Title: SRSF3 Serine/arginine-rich splicing factor 3, Bos taurus

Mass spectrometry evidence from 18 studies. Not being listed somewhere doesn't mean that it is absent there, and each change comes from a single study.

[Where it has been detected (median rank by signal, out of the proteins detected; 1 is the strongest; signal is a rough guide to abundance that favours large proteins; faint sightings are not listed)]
• cumulus cells; #110 of 2100 (1 study)
• myoblasts; #200 of 4800 (1 study)
• soft palate epithelial cells (Bos taurus with Foot-and-mouth disease virus); #270 of 2400 (1 study)
• granulosa cells; #400 of 4100 (1 study)
• endometrial epithelial cells; #290 of 1700 (1 study)
• anterior pituitary; #460 of 3800 (1 study)
• submandibular gland; #590 of 3100 (1 study)
• corpus luteum; #460 of 1700 (1 study)
• testis; #740 of 4400 (1 study)
• milk somatic cells; #480 of 1500 (1 study)
• cerebral cortex; #840 of 1200 (1 study)
• peripheral blood lymphocytes; #1200 of 1900 (1 study)
• MDBK cells (Bos taurus with Caprine alphaherpesvirus 1); #1600 of 3100 (1 study)
• MDBK cells; #1600 of 3100 (1 study)
• rumen epithelium; #1900 of 3000 (1 study)
• arcuate nucleus; #2500 of 4300 (1 study)
• kidney; #3000 of 5200 (1 study)

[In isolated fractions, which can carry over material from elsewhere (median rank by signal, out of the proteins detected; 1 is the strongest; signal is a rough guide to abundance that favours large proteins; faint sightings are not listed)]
• endometrium, decellularized extracellular matrix; #82 of 1900 (1 study)
• ovarian medulla, decellularized extracellular matrix; #91 of 2200 (1 study)
• ovarian cortex, decellularized extracellular matrix; #120 of 1900 (1 study)
• oviduct, decellularized extracellular matrix; #160 of 2500 (1 study)
• uterine fluid, extracellular vesicles; #530 of 2100 (1 study)

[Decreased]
• corpus luteum of German Fleckvieh dairy cows; pregnancy month >7 vs month 1-2: 1.7× (n=8)
• primary bovine myoblast lines derived from skeletal muscle and expanded in culture; conventional differentiation medium vs undifferentiated myoblasts in myoblast medium: 1.6× (n=2)

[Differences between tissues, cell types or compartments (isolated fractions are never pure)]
• Bos taurus decellularized extracellular matrix; ovarian cortex vs ovarian medulla: 1.6× lower (n=10)